## Ladinin 1 (LAD1) in Canis lupus

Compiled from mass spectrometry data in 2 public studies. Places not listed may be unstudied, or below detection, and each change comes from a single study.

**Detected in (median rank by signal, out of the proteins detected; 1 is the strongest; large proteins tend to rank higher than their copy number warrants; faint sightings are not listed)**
- SI-6 cells (Canis lupus familiaris with Influenza A virus)	no. 400 of 1300 (1 study)
- MDCK cells (Canis lupus familiaris with Influenza A virus)	no. 460 of 1300 (1 study)
- mammary tumor	no. 750 of 2000 (1 study)